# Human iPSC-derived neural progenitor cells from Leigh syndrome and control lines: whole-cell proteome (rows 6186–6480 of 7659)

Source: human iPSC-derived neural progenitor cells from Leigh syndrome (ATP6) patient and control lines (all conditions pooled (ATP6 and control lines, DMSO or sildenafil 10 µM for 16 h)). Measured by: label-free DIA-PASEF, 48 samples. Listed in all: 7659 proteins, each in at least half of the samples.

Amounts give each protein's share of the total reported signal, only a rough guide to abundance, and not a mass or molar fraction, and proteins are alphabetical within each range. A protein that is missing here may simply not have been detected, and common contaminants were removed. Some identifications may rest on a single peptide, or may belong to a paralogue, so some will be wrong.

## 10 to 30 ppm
Gene	Description
ABCB6	ATP-binding cassette sub-family B member 6
ABHD11	sn-1-specific diacylglycerol lipase ABHD11
ABL1	Tyrosine-protein kinase ABL1
ACTR6	Actin-related protein 6
ACVR2B	Activin receptor type-2B
ADAD2	Adenosine deaminase domain-containing protein 2
ADAT3	Probable inactive tRNA-specific adenosine deaminase-like protein 3
ADH7	All-trans-retinol dehydrogenase [NAD(+)] ADH7
AGPAT3	1-acyl-sn-glycerol-3-phosphate acyltransferase gamma
AKR1C2	Aldo-keto reductase family 1 member C2
AKT2	RAC-beta serine/threonine-protein kinase
AKT3	RAC-gamma serine/threonine-protein kinase
ALAS1	5-aminolevulinate synthase, non-specific, mitochondrial
ALDH1L2	Mitochondrial 10-formyltetrahydrofolate dehydrogenase
ALKBH4	Alpha-ketoglutarate-dependent dioxygenase alkB homolog 4
AMFR	E3 ubiquitin-protein ligase AMFR
AMOTL1	Angiomotin-like protein 1
ANAPC16	Anaphase-promoting complex subunit 16
ANKRD10	Ankyrin repeat domain-containing protein 10
ANKRD20A12P	Putative ankyrin repeat domain-containing protein 20A12 pseudogene
ANXA1	Annexin A1
APPBP2	Amyloid protein-binding protein 2
ARG1	Arginase-1
ARHGAP11A	Rho GTPase-activating protein 11A
ARHGEF26	Rho guanine nucleotide exchange factor 26
ARMH3	Armadillo-like helical domain-containing protein 3
ASPM	Abnormal spindle-like microcephaly-associated protein
ASXL2	Putative Polycomb group protein ASXL2
ATP6V0D2	V-type proton ATPase subunit d 2
B3GNT5	Lactosylceramide 1,3-N-acetyl-beta-D-glucosaminyltransferase
BAHD1	Bromo adjacent homology domain-containing 1 protein
BEND5	BEN domain-containing protein 5
BICD1	Protein bicaudal D homolog 1
BIN3	Bridging integrator 3
BMPR1B	Bone morphogenetic protein receptor type-1B
BTBD2	BTB/POZ domain-containing protein 2
C12orf4	
C16orf72	
C19orf12	Protein C19orf12
C1GALT1	Glycoprotein-N-acetylgalactosamine 3-beta-galactosyltransferase 1
C2CD4C	C2 calcium-dependent domain-containing protein 4C
C4orf46	Renal cancer differentiation gene 1 protein
CACFD1	Calcium channel flower homolog
CBFA2T2	Protein CBFA2T2
CEP44	Centrosomal protein of 44 kDa
CEP85L	Centrosomal protein of 85 kDa-like
CERS1	Ceramide synthase 1
CFAP36	Cilia- and flagella-associated protein 36
CFAP97	Cilia- and flagella-associated protein 97
CHUK	Inhibitor of nuclear factor kappa-B kinase subunit alpha
CLDND1	Claudin domain-containing protein 1
CNNM2	Metal transporter CNNM2
COP1	E3 ubiquitin-protein ligase COP1
COQ6	Ubiquinone biosynthesis monooxygenase COQ6, mitochondrial
CPLX2	Complexin-2
CRTC3	CREB-regulated transcription coactivator 3
CSNK1G3	Casein kinase I isoform gamma-3
CTTNBP2	Cortactin-binding protein 2
CTU2	Cytoplasmic tRNA 2-thiolation protein 2
CYB5R4	Cytochrome b5 reductase 4
DBF4	Protein DBF4 homolog A
DCAF11	DDB1- and CUL4-associated factor 11
DENND2B	DENN domain-containing protein 2B
DENND6A	Protein DENND6A
DEPDC1B	DEP domain-containing protein 1B
DFFB	DNA fragmentation factor subunit beta
DGLUCY	D-glutamate cyclase, mitochondrial
DHX32	Putative pre-mRNA-splicing factor ATP-dependent RNA helicase DHX32
DNA2	DNA replication ATP-dependent helicase/nuclease DNA2
DOCK6	Dedicator of cytokinesis protein 6
DROSHA	Ribonuclease 3
DUSP22	Dual specificity protein phosphatase 22
E2F3	Transcription factor E2F3
E2F6	Transcription factor E2F6
EBP	3-beta-hydroxysteroid-Delta(8),Delta(7)-isomerase
EDIL3	EGF-like repeat and discoidin I-like domain-containing protein 3
ELAC1	Zinc phosphodiesterase ELAC protein 1
EMILIN3	EMILIN-3
ENC1	Ectoderm-neural cortex protein 1
ENTPD6	Ectonucleoside triphosphate diphosphohydrolase 6
EPB41L1	Band 4.1-like protein 1
ERCC8	DNA excision repair protein ERCC-8
EVI5L	EVI5-like protein
FAAP100	Fanconi anemia core complex-associated protein 100
FAM111B	Serine protease FAM111B
FAM118A	Protein FAM118A
FAM193B	Protein FAM193B
FBXL19	F-box/LRR-repeat protein 19
FBXO2	F-box only protein 2
FBXO38	F-box only protein 38
FHIP2A	FHF complex subunit HOOK interacting protein 2A
FIGNL1	Fidgetin-like protein 1
FLYWCH1	FLYWCH-type zinc finger-containing protein 1
FRA10AC1	Protein FRA10AC1
FRS2	Fibroblast growth factor receptor substrate 2
FST	Follistatin
FUCA2	Plasma alpha-L-fucosidase
GALC	Galactocerebrosidase
GALK2	N-acetylgalactosamine kinase
GMIP	GEM-interacting protein
GNG4	Guanine nucleotide-binding protein G(I)/G(S)/G(O) subunit gamma-4
GOLGA1	Golgin subfamily A member 1
GPC3	Glypican-3
GSTT1	Glutathione S-transferase theta-1
GTDC1	tRNA-queuosine alpha-mannosyltransferase
GTF2IRD1	General transcription factor II-I repeat domain-containing protein 1
GTPBP3	5-taurinomethyluridine-[tRNA] synthase subunit GTPB3, mitochondrial
HAUS1	HAUS augmin-like complex subunit 1
HDAC3	Histone deacetylase 3
HOMER2	Homer protein homolog 2
HSD17B8	(3R)-3-hydroxyacyl-CoA dehydrogenase
IFRD1	Interferon-related developmental regulator 1
IFT46	Intraflagellar transport protein 46 homolog
IFT80	Intraflagellar transport protein 80 homolog
IPO13	Importin-13
IRX5	Iroquois-class homeodomain protein IRX-5
ITGA2	Integrin alpha-2
ITGB3BP	Centromere protein R
ITPKC	Inositol-trisphosphate 3-kinase C
KANK1	KN motif and ankyrin repeat domain-containing protein 1
KATNAL2	Katanin p60 ATPase-containing subunit A-like 2
KBTBD7	Kelch repeat and BTB domain-containing protein 7
KCT2	Keratinocyte-associated transmembrane protein 2
KCTD21	BTB/POZ domain-containing protein KCTD21
KEAP1	Kelch-like ECH-associated protein 1
KIAA0586	Protein TALPID3
KIAA1217	Sickle tail protein homolog
KIAA1586	E3 SUMO-protein ligase KIAA1586
KLF3	Krueppel-like factor 3
KLHL36	Kelch-like protein 36
KRIT1	Krev interaction trapped protein 1
KSR1	Kinase suppressor of Ras 1
LAGE3	EKC/KEOPS complex subunit LAGE3
LDLRAP1	Low density lipoprotein receptor adapter protein 1
LGALSL	Galectin-related protein
LINGO1	Leucine-rich repeat and immunoglobulin-like domain-containing nogo receptor-interacting protein 1
LIPE	Hormone-sensitive lipase
LMBRD2	G-protein coupled receptor-associated protein LMBRD2
LPGAT1	Acyl-CoA:lysophosphatidylglycerol acyltransferase 1
LRP6	Low-density lipoprotein receptor-related protein 6
MADD	MAP kinase-activating death domain protein
MAML1	Mastermind-like protein 1
MAP4K3	Mitogen-activated protein kinase kinase kinase kinase 3
MAPK9	Mitogen-activated protein kinase 9
MAPKAP1	Target of rapamycin complex 2 subunit MAPKAP1
MAST2	Microtubule-associated serine/threonine-protein kinase 2
MCUR1	Mitochondrial calcium uniporter regulator 1
MGAT5	Alpha-1,6-mannosylglycoprotein 6-beta-N-acetylglucosaminyltransferase A
MICAL3	[F-actin]-monooxygenase MICAL3
MID1IP1	Mid1-interacting protein 1
MIF4GD	MIF4G domain-containing protein
MMS22L	Protein MMS22-like
MOCS3	Adenylyltransferase and sulfurtransferase MOCS3
MRFAP1	MORF4 family-associated protein 1
MTMR14	Phosphatidylinositol-3,5-bisphosphate 3-phosphatase MTMR14
MYO10	Unconventional myosin-X
MYO1E	Unconventional myosin-Ie
NACAD	NAC-alpha domain-containing protein 1
NADSYN1	Glutamine-dependent NAD(+) synthetase
NEK7	Serine/threonine-protein kinase Nek7
NFASC	Neurofascin
NFAT5	Nuclear factor of activated T-cells 5
NFATC4	Nuclear factor of activated T-cells, cytoplasmic 4
NHLRC3	NHL repeat-containing protein 3
NHS	Actin remodeling regulator NHS
NHSL2	NHS-like protein 2
NME3	Nucleoside diphosphate kinase 3
NRG1	Pro-neuregulin-1, membrane-bound isoform
NRM	Nurim
NSMAF	Protein FAN
NTM	Neurotrimin
OBSL1	Obscurin-like protein 1
OPTN	Optineurin
OSBPL6	Oxysterol-binding protein-related protein 6
P3H4	Endoplasmic reticulum protein SC65
PDCD7	Programmed cell death protein 7
PDE4DIP	Myomegalin
PEX13	Peroxisomal membrane protein PEX13
PFKFB2	6-phosphofructo-2-kinase/fructose-2,6-bisphosphatase 2
PHKG2	Phosphorylase b kinase gamma catalytic chain, liver/testis isoform
PHLDB2	Pleckstrin homology-like domain family B member 2
PLA2G4A	Cytosolic phospholipase A2
PLCL2	Inactive phospholipase C-like protein 2
PLEKHG1	Pleckstrin homology domain-containing family G member 1
PLOD2	Procollagen-lysine,2-oxoglutarate 5-dioxygenase 2
PLPP3	Phospholipid phosphatase 3
PNPLA8	Calcium-independent phospholipase A2-gamma
PPP1R35	Protein phosphatase 1 regulatory subunit 35
PVR	Poliovirus receptor
RAB12	Ras-related protein Rab-12
RAB31	Ras-related protein Rab-31
RAB33A	Ras-related protein Rab-33A
RAD9A	Cell cycle checkpoint control protein RAD9A
RADIL	Ras-associating and dilute domain-containing protein
RCN3	Reticulocalbin-3
REEP2	Receptor expression-enhancing protein 2
RELL1	RELT-like protein 1
RFFL	E3 ubiquitin-protein ligase rififylin
RNASEH1	Ribonuclease H1
RWDD4	RWD domain-containing protein 4
S100A8	Protein S100-A8
SCAMP4	Secretory carrier-associated membrane protein 4
SCNM1	Sodium channel modifier 1
SCYL3	Protein-associating with the carboxyl-terminal domain of ezrin
SDSL	Serine dehydratase-like
SEC14L1	SEC14-like protein 1
SELENOT	Thioredoxin reductase-like selenoprotein T
SERPINB1	Leukocyte elastase inhibitor
SFMBT1	Scm-like with four MBT domains protein 1
SFRP1	Secreted frizzled-related protein 1
SGPP1	Sphingosine-1-phosphate phosphatase 1
SH3GL2	Endophilin-A1
SHROOM2	Protein Shroom2
SIPA1L2	Signal-induced proliferation-associated 1-like protein 2
SIRT2	NAD-dependent protein deacetylase sirtuin-2
SIRT3	NAD-dependent protein deacetylase sirtuin-3, mitochondrial
SLC20A2	Sodium-dependent phosphate transporter 2
SLC25A25	Mitochondrial adenyl nucleotide antiporter SLC25A25
SLC27A2	Long-chain fatty acid transport protein 2
SLC2A8	Solute carrier family 2, facilitated glucose transporter member 8
SLITRK5	SLIT and NTRK-like protein 5
SMARCA2	SWI/SNF-related matrix-associated actin-dependent regulator of chromatin subfamily A member 2
SNAPC3	snRNA-activating protein complex subunit 3
SNAPC5	snRNA-activating protein complex subunit 5
SNX14	Sorting nexin-14
SNX15	Sorting nexin-15
SNX19	Sorting nexin-19
SOS1	Son of sevenless homolog 1
SPA17	Sperm surface protein Sp17
SPPL2B	Signal peptide peptidase-like 2B
ST6GAL2	Beta-galactoside alpha-2,6-sialyltransferase 2
STK10	Serine/threonine-protein kinase 10
STK11	Serine/threonine-protein kinase STK11
STMN3	Stathmin-3
STON2	Stonin-2
STXBP6	Syntaxin-binding protein 6
SUPT7L	STAGA complex 65 subunit gamma
TAF1A	TATA box-binding protein-associated factor RNA polymerase I subunit A
TAF8	Transcription initiation factor TFIID subunit 8
TAPT1	Transmembrane anterior posterior transformation protein 1 homolog
TBC1D22A	TBC1 domain family member 22A
TCP11L1	T-complex protein 11-like protein 1
TCTN3	Tectonic-3
TEPSIN	AP-4 complex accessory subunit Tepsin
TEX30	Testis-expressed protein 30
TFPT	TCF3 fusion partner
TGFBRAP1	Transforming growth factor-beta receptor-associated protein 1
THAP4	Peroxynitrite isomerase THAP4
THSD7A	Thrombospondin type-1 domain-containing protein 7A
TIAM1	Rho guanine nucleotide exchange factor TIAM1
TLE5	TLE family member 5
TMED3	Transmembrane emp24 domain-containing protein 3
TNIP1	TNFAIP3-interacting protein 1
TPRG1L	Tumor protein p63-regulated gene 1-like protein
TRAF3	TNF receptor-associated factor 3
TRAF3IP1	TRAF3-interacting protein 1
TRAF4	TNF receptor-associated factor 4
TRAPPC1	Trafficking protein particle complex subunit 1
TRPC4AP	Short transient receptor potential channel 4-associated protein
TSGA10IP	Testis-specific protein 10-interacting protein
TSPAN13	Tetraspanin-13
TSPYL4	Testis-specific Y-encoded-like protein 4
TSR2	Pre-rRNA-processing protein TSR2 homolog
TXNRD2	Thioredoxin reductase 2, mitochondrial
TYW1	S-adenosyl-L-methionine-dependent tRNA 4-demethylwyosine synthase TYW1
UBE2D4	Ubiquitin-conjugating enzyme E2 D4
UBE2J1	Ubiquitin-conjugating enzyme E2 J1
UCK1	Uridine-cytidine kinase 1
UGGT2	UDP-glucose:glycoprotein glucosyltransferase 2
UHRF1BP1L	
ULBP3	UL16-binding protein 3
ULK3	Serine/threonine-protein kinase ULK3
UNC5A	Netrin receptor UNC5A
UPF3A	Regulator of nonsense transcripts 3A
UPRT	Uracil phosphoribosyltransferase homolog
USP6NL	USP6 N-terminal-like protein
WDR20	WD repeat-containing protein 20
WDR24	GATOR2 complex protein WDR24
WWP2	NEDD4-like E3 ubiquitin-protein ligase WWP2
ZBED8	
ZBTB39	Zinc finger and BTB domain-containing protein 39
ZC3H3	Zinc finger CCCH domain-containing protein 3
ZFP62	Zinc finger protein 62 homolog
ZHX2	Zinc fingers and homeoboxes protein 2
ZIC2	Zinc finger protein ZIC 2
ZNF286A	Zinc finger protein 286A
ZNF317	Zinc finger protein 317
ZNF432	Zinc finger protein 432
ZNF549	Zinc finger protein 549
ZNF616	Zinc finger protein 616
ZNF646	Zinc finger protein 646
ZNF655	Zinc finger protein 655
ZNF689	
ZNF878	Zinc finger protein 878
ZNHIT2	Zinc finger HIT domain-containing protein 2